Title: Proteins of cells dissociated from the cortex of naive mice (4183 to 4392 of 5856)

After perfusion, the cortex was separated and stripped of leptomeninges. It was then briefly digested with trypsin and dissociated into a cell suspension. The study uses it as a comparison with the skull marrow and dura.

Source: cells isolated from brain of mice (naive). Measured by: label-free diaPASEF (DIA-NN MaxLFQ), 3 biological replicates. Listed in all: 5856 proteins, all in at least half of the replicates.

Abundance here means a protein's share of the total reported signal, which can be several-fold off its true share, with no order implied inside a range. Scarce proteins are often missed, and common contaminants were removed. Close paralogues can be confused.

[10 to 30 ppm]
gene	protein
Abcd2	ATP-binding cassette sub-family D member 2
Abhd17a	Alpha/beta hydrolase domain-containing protein 17A
Acsl4	Long-chain-fatty-acid--CoA ligase 4
Acy1	Aminoacylase-1
Adgra1	Adhesion G protein-coupled receptor A1
Alkbh6	Probable RNA/DNA demethylase ALKBH6
Amdhd2	N-acetylglucosamine-6-phosphate deacetylase
Anapc1	Anaphase-promoting complex subunit 1
Ano8	Anoctamin-8
Ap3b1	AP-3 complex subunit beta-1
Ap5z1	AP-5 complex subunit zeta-1
Arhgap31	Rho GTPase-activating protein 31
Arih1	E3 ubiquitin-protein ligase ARIH1
Ate1	Arginyl-tRNA--protein transferase 1
Atp8a2	Phospholipid-transporting ATPase IB
Babam1	BRISC and BRCA1-A complex member 1
Babam2	BRISC and BRCA1-A complex member 2
Bltp1	Bridge-like lipid transfer protein family member 1
Bmerb1	bMERB domain-containing protein 1
Cars2	Probable cysteine--tRNA ligase, mitochondrial
Casp3	Caspase-3
Cav1	Caveolin-1
Cbx5	Chromobox protein homolog 5
Cc2d1b	Coiled-coil and C2 domain-containing protein 1B
Ccdc124	Coiled-coil domain-containing protein 124
Ccdc127	Coiled-coil domain-containing protein 127
Ccdc25	Coiled-coil domain-containing protein 25
Ccdc88a	Girdin
Cdk17	Cyclin-dependent kinase 17
Cdk5rap2	CDK5 regulatory subunit-associated protein 2
Cdk5rap3	CDK5 regulatory subunit-associated protein 3
Cep135	Centrosomal protein of 135 kDa
Chat	Choline O-acetyltransferase
Chmp1b1/Chmp1b2	Charged multivesicular body protein 1B1
Chn1	N-chimaerin
Clvs2	Clavesin-2
Cnpy4	Protein canopy homolog 4
Cog3	Conserved oligomeric Golgi complex subunit 3
Colgalt1	Procollagen galactosyltransferase 1
Commd8	COMM domain-containing protein 8
Copg1	Coatomer subunit gamma-1
Coq5	2-methoxy-6-polyprenyl-1,4-benzoquinol methylase, mitochondrial
Cp	Ceruloplasmin
Cyp4x1	Cytochrome P450 4X1
Dctn5	Dynactin subunit 5
Dennd10	DENN domain-containing protein 10
Dennd11	DENN domain-containing protein 11
Dgkg	Diacylglycerol kinase gamma
Dnajc10	DnaJ homolog subfamily C member 10
Dock1	Dedicator of cytokinesis protein 1
Dock10	Dedicator of cytokinesis protein 10
Dpp8	Dipeptidyl peptidase 8
Dstyk	Dual serine/threonine and tyrosine protein kinase
Dtna	Dystrobrevin alpha
Dut	Deoxyuridine 5'-triphosphate nucleotidohydrolase
Dzank1	Double zinc ribbon and ankyrin repeat-containing protein 1
E4f1	Transcription factor E4F1
Edil3	EGF-like repeat and discoidin I-like domain-containing protein 3
Eef1e1	Eukaryotic translation elongation factor 1 epsilon-1
Egfr	Epidermal growth factor receptor
Ehd2	EH domain-containing protein 2
Eif2ak2	Interferon-induced, double-stranded RNA-activated protein kinase
Eif2b3	Eukaryotic translation initiation factor 2B, subunit 3
Elfn1	Protein ELFN1
Entpd3	Ectonucleoside triphosphate diphosphohydrolase 3
Epb41	Protein 4.1
Ephb2	Ephrin type-B receptor 2
Erbin	Erbin
Erlec1	Endoplasmic reticulum lectin 1
Exoc6	Exocyst complex component 6
Exosc9	Exosome complex component RRP45
Fam177a1	Protein FAM177A1
Farsa	Phenylalanine--tRNA ligase alpha subunit
Fbxo7	F-box only protein 7
Fkbp15	FK506-binding protein 15
Flnc	Filamin-C
Gba2	Non-lysosomal glucosylceramidase
Gipc2	PDZ domain-containing protein GIPC2
Gnl2	Nucleolar GTP-binding protein 2
Gopc	Golgi-associated PDZ and coiled-coil motif-containing protein
Gpr37	Prosaposin receptor GPR37
Gramd4	GRAM domain-containing protein 4
Grcc10	Protein C10
Grk6	G protein-coupled receptor kinase 6
Grm8	Metabotropic glutamate receptor 8
Gskip	GSK3B-interacting protein
Hdgf	Hepatoma-derived growth factor
Hmg20a	High mobility group protein 20A
Hnrnpul1	Heterogeneous nuclear ribonucleoprotein U-like protein 1
Hspa13	Heat shock 70 kDa protein 13
Impdh1	Inosine-5'-monophosphate dehydrogenase 1
Inhca	Inhibitor of carbonic anhydrase
Irgm1	Immunity-related GTPase family M protein 1
Itgam	Integrin alpha-M
Jph2	Junctophilin-2
Kcnh7	Voltage-gated inwardly rectifying potassium channel KCNH7
Kcnj11	ATP-sensitive inward rectifier potassium channel 11
Kiaa1671	Uncharacterized protein KIAA1671
Kifc1	Kinesin-like protein KIFC1
Kit	Mast/stem cell growth factor receptor Kit
Klhl22	Kelch-like protein 22
Kmt2d	Histone-lysine N-methyltransferase 2D
Ksr1	Kinase suppressor of Ras 1
Kyat1	Kynurenine--oxoglutarate transaminase 1
Lrrc4	Leucine-rich repeat-containing protein 4
Lsm14a	Protein LSM14 homolog A
Lyplal1	Lysophospholipase-like protein 1
Lysmd1	LysM and putative peptidoglycan-binding domain-containing protein 1
Macrod2	ADP-ribose glycohydrolase MACROD2
Mars2	Methionine--tRNA ligase, mitochondrial
Mcat	Malonyl-CoA-acyl carrier protein transacylase, mitochondrial
Mgrn1	E3 ubiquitin-protein ligase MGRN1
Mob2	MOB kinase activator 2
Mpdz	Multiple PDZ domain protein
Mrpl1	Large ribosomal subunit protein uL1m
Mrpl23	Large ribosomal subunit protein uL23m
Mrpl3	Large ribosomal subunit protein uL3m
Mrpl57	Large ribosomal subunit protein mL63
Mterf2	Transcription termination factor 2, mitochondrial
Mtmr12	Myotubularin-related protein 12
Mtr	Methionine synthase
Mycbp	c-Myc-binding protein
Nanp	N-acylneuraminate-9-phosphatase
Neto2	Neuropilin and tolloid-like protein 2
Nid1	Nidogen-1
Nkiras2	NF-kappa-B inhibitor-interacting Ras-like protein 2
Npc1	NPC intracellular cholesterol transporter 1
Nqo2	Ribosyldihydronicotinamide dehydrogenase [quinone]
Nrbf2	Nuclear receptor-binding factor 2
Nsdhl	Sterol-4-alpha-carboxylate 3-dehydrogenase, decarboxylating
Nubpl	Iron-sulfur cluster transfer protein NUBPL
Optn	Optineurin
Osbpl10	Oxysterol-binding protein-related protein 10
Osbpl2	Oxysterol-binding protein-related protein 2
Pde4a	3',5'-cyclic-AMP phosphodiesterase 4A
Pde4d	3',5'-cyclic-AMP phosphodiesterase 4D
Pelp1	Proline-, glutamic acid- and leucine-rich protein 1
Pet117	Protein PET117 homolog, mitochondrial
Pgm3	Phosphoacetylglucosamine mutase
Pja1	E3 ubiquitin-protein ligase Praja-1
Ppie	Peptidyl-prolyl cis-trans isomerase E
Ppig	Peptidyl-prolyl cis-trans isomerase G
Ppp1r12c	Protein phosphatase 1 regulatory subunit 12C
Pptc7	Protein phosphatase PTC7 homolog
Prc1	Protein regulator of cytokinesis 1
Prkab2	5'-AMP-activated protein kinase subunit beta-2
Ptcd3	Small ribosomal subunit protein mS39
Pygl	Glycogen phosphorylase, liver form
Q6PIU9	Uncharacterized protein FLJ45252 homolog
Q8WUR0	Protein C19orf12 homolog
Q9D9H8	Mitochondrial protein C2orf69 homolog
Qsox1	Sulfhydryl oxidase 1
Rabep2	Rab GTPase-binding effector protein 2
Rars2	Probable arginine--tRNA ligase, mitochondrial
Rasgrp2	RAS guanyl-releasing protein 2
Rbm17	Splicing factor 45
Rbm3	RNA-binding protein 3
Rictor	Rapamycin-insensitive companion of mTOR
Rmdn1	Regulator of microtubule dynamics protein 1
Rnf170	E3 ubiquitin-protein ligase RNF170
RO60	RNA-binding protein Ro60
Rpia	Ribose-5-phosphate isomerase
Rwdd4	RWD domain-containing protein 4
Sec13	Protein SEC13 homolog
Sec23b	Protein transport protein Sec23B
Sephs1	Selenide, water dikinase 1
Serpina10	Protein Z-dependent protease inhibitor
Serpinb1b/Serpinb1a	Leukocyte elastase inhibitor B
Serpinb9	Leukocyte elastase inhibitor
Serpinh1	Serpin H1
Slc39a7	Zinc transporter SLC39A7
Slc9a7	Sodium/hydrogen exchanger 7
Sltm	SAFB-like transcription modulator
Smpd4	Sphingomyelin phosphodiesterase 4
Smu1	WD40 repeat-containing protein SMU1
Snrpa	U1 small nuclear ribonucleoprotein A
Snrpd1	Small nuclear ribonucleoprotein Sm D1
Sorcs1	VPS10 domain-containing receptor SorCS1
Sphkap	A-kinase anchor protein SPHKAP
Sult1a1	Sulfotransferase 1A1
Syt11	Synaptotagmin-11
Taok2	Serine/threonine-protein kinase TAO2
Tbc1d15	TBC1 domain family member 15
Tbc1d7	TBC1 domain family member 7
Tesc	Calcineurin B homologous protein 3
Thbs4	Thrombospondin-4
Tjp1	Tight junction protein 1
Tmem132a	Transmembrane protein 132A
Tmem9b	Transmembrane protein 9B
Tnfrsf21	Tumor necrosis factor receptor superfamily member 21
Tnpo1	Transportin-1
Topbp1	DNA topoisomerase 2-binding protein 1
Triap1	TP53-regulated inhibitor of apoptosis 1
Tspan7	Tetraspanin-7
Ttc9c	Tetratricopeptide repeat protein 9C
Tubgcp3	Gamma-tubulin complex component 3
Ubap2l	Ubiquitin-associated protein 2-like
Ubr2	E3 ubiquitin-protein ligase UBR2
Ubxn7	UBX domain-containing protein 7
Umps	Uridine 5'-monophosphate synthase
Unc5a	Netrin receptor UNC5A
Usp31	Ubiquitin-specific peptidase 31
Virma	Protein virilizer homolog
Vmp1	Vacuole membrane protein 1
Wars2	Tryptophan--tRNA ligase, mitochondrial
Wdr91	WD repeat-containing protein 91
Zfp790	Zfp790 protein
Zfyve1	Zinc finger FYVE domain-containing protein 1
Zw10	Centromere/kinetochore protein zw10 homolog
Zwint	Outer kinetochore KNL1 complex subunit ZWINT